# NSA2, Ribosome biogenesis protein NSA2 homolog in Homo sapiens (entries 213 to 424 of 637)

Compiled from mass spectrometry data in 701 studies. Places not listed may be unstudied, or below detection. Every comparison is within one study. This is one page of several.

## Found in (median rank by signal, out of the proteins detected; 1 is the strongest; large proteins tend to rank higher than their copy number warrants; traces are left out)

Huh7 cells (Homo sapiens with SARS coronavirus)	rank 2700 of 6500 (1 study)
ARPE-19 cells	rank 3100 of 8300 (1 study)
cancer cell lines	rank 2900 of 6900 (2 studies)
A673 cells	rank 2600 of 5900 (2 studies, 2500 to 2800)
SW48 cells	rank 2000 of 3400 (1 study)
143B cells	rank 2300 of 4500 (1 study)
NCI-H929 cells	rank 3200 of 8500 (1 study)
HFFF-TERT fibroblasts (Homo sapiens with Vaccinia virus)	rank 2900 of 6900 (2 studies, 2700 to 3100)
SW480 cells	rank 2900 of 6900 (7 studies, 1900 to 3300)
GP2d cells	rank 2700 of 6200 (1 study)
D283 Med cells	rank 3400 of 9600 (1 study)
TEX cells	rank 2900 of 6800 (1 study)
ChiPS4 cells	rank 2200 of 3900 (1 study)
adipose-derived stem cells	rank 2000 of 3100 (1 study)
MDA-MB-231-LM2 cells	rank 2600 of 5600 (1 study)
limbal epithelial stem cells	rank 2300 of 4100 (1 study)
U1 cells (Homo sapiens with Human immunodeficiency virus 1)	rank 2800 of 6400 (1 study)
HEK293A cells	rank 2300 of 4400 (1 study)
Caki-1 cells	rank 2100 of 3400 (1 study)
T24 cells	rank 2700 of 5700 (3 studies, 620 to 3400)
A549 cells (Homo sapiens with Simian adenovirus Y25 with Severe acute respiratory syndrome coronavirus 2)	rank 2900 of 6400 (1 study)
skeletal muscle fibers	rank 2000 of 3200 (1 study)
induced neurons	rank 2900 of 6700 (4 studies, 2200 to 4700)
C-28/I2 cells	rank 2200 of 3800 (1 study)
SH-SY5Y cells	rank 3100 of 7500 (11 studies, middle half 2300 to 3900)
iPSC-derived astrocytes	rank 3000 of 6900 (2 studies)
HT-29 cells	rank 3000 of 7100 (6 studies, 420 to 4200)
skin fibroblasts	rank 2500 of 4900 (4 studies, 2400 to 2700)
SW1990 cells	rank 3000 of 7000 (1 study)
SCC13 cells	rank 2400 of 4400 (1 study)
microglia	rank 3000 of 7200 (1 study)
RS4;11 cells	rank 2700 of 5800 (1 study)
MV4-11 cells	rank 2900 of 6300 (6 studies, 2000 to 4800)
UT-7 cells	rank 2800 of 5900 (1 study)
liver sinusoidal endothelial cells	rank 3000 of 6800 (1 study)
lung adenocarcinoma cells	rank 3000 of 7100 (2 studies, 710 to 5400)
THP-1 macrophages	rank 2700 of 5500 (6 studies, 2000 to 3000)
LNCaP AI cells	rank 3000 of 6700 (1 study)
MRC-5 cells (Homo sapiens with Simian adenovirus Y25 with Severe acute respiratory syndrome coronavirus 2)	rank 2800 of 5900 (1 study)
BT-474 cells	rank 2700 of 5600 (3 studies, 2300 to 3000)
NCI-H292 cells	rank 2800 of 6000 (1 study)
HFFF-TERT fibroblasts	rank 3000 of 6900 (2 studies, 2800 to 3300)
OCI-AML5 cells	rank 2800 of 5900 (1 study)
HPNE cells	rank 2600 of 4900 (1 study)
KG-1a cells	rank 2800 of 6000 (1 study)
HFFF-TERT fibroblasts (Homo sapiens with human cytomegalovirus)	rank 2800 of 5800 (1 study)
KM12SM cells	rank 3000 of 6700 (1 study)
HFFF-TERT fibroblasts (Homo sapiens with Human betaherpesvirus 5)	rank 3100 of 7000 (2 studies, 2500 to 3700)
ERα-CALUX cells	rank 2600 of 4700 (1 study)
double-positive cells	rank 2800 of 5800 (1 study)
HFFF2 cells (Homo sapiens with Human betaherpesvirus 5)	rank 3100 of 6800 (1 study)
MCF7 and T47D cells	rank 3200 of 7400 (1 study)
A-498 cells	rank 2700 of 5300 (2 studies, 2100 to 3400)
EOL-1 cells	rank 2900 of 5900 (1 study)
ACHN cells	rank 2200 of 3400 (1 study)
ovarian clear cell carcinoma cells	rank 2900 of 6100 (1 study)
OKF6/TERT1 cells	rank 2400 of 4100 (1 study)
pericytes	rank 3000 of 6500 (1 study)
HEL92.1.7 cells	rank 2900 of 5800 (1 study)
skin organoid epidermis	rank 3200 of 7100 (1 study)
bone marrow plasma cells	rank 2700 of 4900 (2 studies, 1600 to 3700)
stem cell-derived cerebral organoids	rank 2800 of 5600 (1 study)
dermal fibroblasts	rank 2900 of 5900 (5 studies, 1600 to 4000)
HLE-B3 cells	rank 2600 of 4600 (1 study)
PC-3 cells	rank 3100 of 6600 (8 studies, middle half 2700 to 4000)
keratinocytes	rank 2500 of 4400 (2 studies, 1600 to 3400)
NT2-D1 cells	rank 2600 of 4800 (1 study)
KCNR cells	rank 3600 of 8700 (1 study)
embryoid bodies	rank 3300 of 7200 (1 study)
KMS-34 cells	rank 2600 of 4700 (1 study)
leukemic stem/progenitor cells	rank 3400 of 7800 (1 study)
ECRF24 cells	rank 2200 of 3300 (1 study)
AC16 cells	rank 3100 of 6500 (2 studies, 2300 to 4000)
meibomian gland carcinoma cells	rank 2400 of 3800 (1 study)
MRC-5 cells	rank 2700 of 4700 (2 studies, 2200 to 3200)
AML cells	rank 3100 of 6200 (2 studies, 2400 to 3800)
SK-OV-3 cells	rank 2700 of 4900 (1 study)
2102Ep cells	rank 2200 of 3200 (1 study)
peripheral blood mononuclear cells	rank 3200 of 6600 (1 study)
neural stem cells	rank 3600 of 8400 (2 studies, 3000 to 4200)
cultured breast cell line	rank 3300 of 6900 (1 study)
NCI-H1650 cells	rank 2300 of 3300 (1 study)
cancer-associated fibroblasts	rank 3200 of 6700 (2 studies, 2800 to 3600)
breast	rank 3000 of 5900 (1 study)
skin	rank 2700 of 4700 (1 study)
Merkel cell carcinoma xenograft tumor (Homo sapiens with Mus musculus)	rank 4100 of 11000 (1 study)
neurons	rank 3000 of 5800 (1 study)
kidney tubular epithelial cells	rank 3800 of 9200 (1 study)
astrocytes (Homo sapiens with Human immunodeficiency virus 1 with Severe acute respiratory syndrome coronavirus 2)	rank 3000 of 5600 (1 study)
OVCAR-8 cells	rank 3200 of 6300 (2 studies, 2000 to 4400)
hepatic stellate cells	rank 3200 of 6400 (1 study)
KG-1 cells	rank 3100 of 6000 (1 study)
soleus muscle	rank 3100 of 5800 (1 study)
BT-549 cells	rank 3400 of 7000 (3 studies, 2700 to 4400)
HUVEC-CS cells	rank 3100 of 5900 (1 study)
iPSC-derived endothelial cells	rank 3300 of 6700 (1 study)
SKM-1 cells	rank 3200 of 6000 (1 study)
COR-L24 cells	rank 3800 of 8500 (1 study)
coronary artery smooth muscle cells	rank 2600 of 4000 (1 study)
A549-hACE2 cells (Homo sapiens with Severe acute respiratory syndrome coronavirus 2)	rank 3400 of 6700 (1 study)
PLB-985 cells	rank 3200 of 5900 (1 study)
umbilical vein endothelial cells	rank 3300 of 6200 (2 studies, 2600 to 3900)
iPSC-derived cardiac cells	rank 3400 of 6800 (1 study)
WaGa cells (Homo sapiens with Merkel cell polyomavirus)	rank 2600 of 4000 (1 study)
HFF-1 cells (Homo sapiens with Human betaherpesvirus 5)	rank 3000 of 5100 (1 study)
NB4 cells	rank 2900 of 4900 (2 studies, 2400 to 3400)
T47D cells	rank 3200 of 5700 (4 studies, 2800 to 3800)
astrocytes	rank 3200 of 5600 (1 study)
lentoid bodies	rank 3900 of 8700 (1 study)
HFFF2 cells	rank 3500 of 6700 (1 study)
urothelial cells (Homo sapiens with BK polyomavirus)	rank 3700 of 7500 (1 study)
PL-21 cells	rank 3200 of 5700 (1 study)
GAMG cells	rank 3600 of 7000 (2 studies, 3100 to 4000)
RH36 cells	rank 2800 of 4300 (1 study)
A549-hACE2 cells	rank 3500 of 6700 (1 study)
IMR-90 cells	rank 3700 of 7500 (1 study)
Mast97 cells	rank 4000 of 8700 (1 study)
DKFZ-BT40 cells	rank 3200 of 5600 (1 study)
LM2 cells	rank 3700 of 7400 (1 study)
brain microvascular endothelial cells	rank 3500 of 6500 (2 studies)
THP-1 cells (Homo sapiens with Semliki Forest virus)	rank 3000 of 4900 (1 study)
SEM cells	rank 3900 of 8100 (1 study)
GSC456 glioblastoma stem cells	rank 3600 of 7000 (1 study)
astrocytes (Homo sapiens with Severe acute respiratory syndrome coronavirus 2)	rank 3200 of 5600 (1 study)
ME-1 cells	rank 3300 of 5800 (1 study)
H4 cells	rank 3100 of 5100 (1 study)
skin tumor	rank 3500 of 6500 (1 study)
pancreatic stellate cells	rank 2800 of 4200 (1 study)
pancreatic cancer cells	rank 3500 of 6300 (3 studies, 2300 to 3600)
CD34+ hematopoietic stem/progenitor cells	rank 3600 of 7000 (1 study)
iPSC-derived macrophages	rank 3700 of 7200 (2 studies)
bladder cancer cell lines	rank 3100 of 4900 (1 study)
urothelial cells	rank 3800 of 7500 (1 study)
bone marrow mesenchymal stem cells	rank 3700 of 7100 (1 study)
iPSC-derived neurons	rank 3800 of 7500 (4 studies, 1200 to 4100)
pericytes (Homo sapiens with Severe acute respiratory syndrome coronavirus 2)	rank 3600 of 6500 (1 study)
Ishikawa cells	rank 3700 of 6800 (1 study)
pericytes (Homo sapiens with Human immunodeficiency virus 1 with Severe acute respiratory syndrome coronavirus 2)	rank 3600 of 6500 (1 study)
giant cell tumor of bone cells	rank 3800 of 7000 (1 study)
cerebral organoids	rank 3300 of 5400 (3 studies, 2500 to 3500)
osteosarcoma cells	rank 3800 of 7100 (1 study)
mobilized peripheral blood CD34+ cells	rank 4100 of 8300 (1 study)
luminal progenitor cells	rank 3400 of 5800 (1 study)
lymphoma cell lines	rank 4300 of 9100 (1 study)
HCCLM3 cells	rank 3500 of 5800 (1 study)
DKFZ-BT66 cells	rank 3500 of 5700 (1 study)
HepAD38 cells	rank 3000 of 4400 (1 study)
RPE-1 cells	rank 3100 of 4600 (1 study)
HFF-1 cells	rank 3900 of 7200 (2 studies, 3400 to 4400)
Ewing sarcoma xenograft tumors (Homo sapiens with Mus musculus)	rank 3400 of 5600 (1 study)
22Rv1 cells	rank 3500 of 5600 (6 studies, 1200 to 4000)
iPSC-derived astrocytes (Homo sapiens with JC polyomavirus)	rank 4100 of 7600 (1 study)
EA.hy926 cells	rank 4200 of 7900 (2 studies, 3200 to 5200)
MM6 cells	rank 3600 of 5900 (1 study)
SW1463 cells	rank 4400 of 8600 (1 study)
cervical squamous cell carcinoma cells	rank 3800 of 6300 (1 study)
N/TERT keratinocytes	rank 3300 of 4700 (1 study)
colorectal adenoma	rank 3800 of 6300 (2 studies, 3100 to 4400)
Mono-Mac-6 cells	rank 3700 of 6000 (1 study)
renal proximal tubular epithelial cells (Homo sapiens with BK polyomavirus)	rank 4200 of 7500 (1 study)
enteroids	rank 3900 of 6300 (1 study)
KURAMOCHI cells	rank 3500 of 5100 (1 study)
iPSC-derived myoblasts	rank 3700 of 5700 (1 study)
Ewing sarcoma cells	rank 4200 of 7300 (1 study)
hepatocytes	rank 3500 of 5200 (1 study)
granulosa cells	rank 3700 of 5700 (1 study)
OECM-1 cells	rank 4000 of 6700 (1 study)
renal proximal tubular epithelial cells	rank 4300 of 7500 (1 study)
A549 cells (Homo sapiens with Influenza B virus)	rank 3700 of 5300 (1 study)
naive T cells	rank 3800 of 5400 (1 study)
mesangial cells	rank 4300 of 6800 (1 study)
foreskin fibroblasts	rank 4400 of 7200 (1 study)
peripheral blood leukemia cells	rank 3900 of 5800 (1 study)
iPSC-derived microglia	rank 4300 of 6700 (2 studies, 4200 to 4400)
KBM-7 cells	rank 4600 of 7500 (1 study)
iPSC-derived neural cells	rank 4800 of 8300 (1 study)
MAST109 cells	rank 5000 of 8700 (1 study)
MOLT-4 cells	rank 4200 of 6100 (1 study)
JJN-3 cells	rank 5000 of 8400 (1 study)
fibroblasts (Homo sapiens with Murine respirovirus)	rank 4800 of 7300 (1 study)
ovarian tumor	rank 4900 of 7700 (2 studies, 4400 to 5400)
K029A cells	rank 4600 of 6600 (1 study)
glioblastoma cells	rank 5300 of 8700 (2 studies, 4400 to 6200)
VCaP cells	rank 4900 of 7100 (1 study)
melanoma	rank 5000 of 7300 (1 study)
retinal pigment epithelium	rank 4900 of 7100 (1 study)
osteoblasts	rank 4900 of 7100 (1 study)
articular chondrocytes	rank 5000 of 7200 (1 study)
lung	rank 5600 of 8800 (1 study)

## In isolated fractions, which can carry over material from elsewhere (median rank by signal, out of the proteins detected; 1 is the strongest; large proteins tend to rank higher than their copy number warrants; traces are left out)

H1299 cells, nuclear inclusions	rank 140 of 3300 (1 study)
HCT116 cells, nucleoli	rank 120 of 970 (1 study)
HEK293 cells, polysome fractions 11-20	rank 190 of 2300 (1 study)
HEK293 cells, chromatin	rank 370 of 4500 (1 study)
coronary artery endothelial cells, nucleus	rank 250 of 1200 (1 study)
HEK293 cells, Sarkosyl-soluble fraction	rank 430 of 3300 (1 study)
foreskin fibroblasts, nucleus	rank 520 of 4500 (1 study)
HEK293 cells, polysome fractions 9-10	rank 490 of 2900 (1 study)
U2OS cells, chromatin	rank 730 of 3600 (2 studies, 310 to 1100)
U2OS cells, microtubule-enriched residue	rank 670 of 2800 (1 study)
iPSC-derived cardiac fibroblast matrix, decellularized extracellular matrix	rank 1100 of 5700 (1 study)
engineered vascular tissue, ECM-enriched extract (guanidine)	rank 1300 of 7800 (1 study)
HEK293F cells, nucleus	rank 1000 of 5100 (1 study)
RPE1 cells, chromatin	rank 980 of 4600 (1 study)
KBM-7 cells, chromatin	rank 820 of 3200 (1 study)
fibroblasts, nucleus (Homo sapiens with Murine respirovirus)	rank 1200 of 6600 (1 study)
HEK293 cells, nucleoplasm	rank 880 of 3400 (1 study)
fibroblasts, nucleus	rank 1200 of 6600 (1 study)
HEK293T cells, microsomes	rank 1400 of 6400 (1 study)
metastatic melanoma tissue, extracellular vesicles	rank 1700 of 6000 (1 study)
IMR-90 cells, insoluble fraction	rank 2200 of 7300 (1 study)

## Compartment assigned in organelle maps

nucleus	U2OS cells, NCI-H1568 cells, NCI-H1975 cells, NCI-H2009 cells, NCI-H727 cells, Flp-In 293 cells, SGBS adipocytes, SGBS preadipocytes, iNeurons, HCT116 cells, CFBE41o- cells
nucleus, including nucleolus	HCC827 cells, MCF7 cells, NCI-H322 cells, U251 cells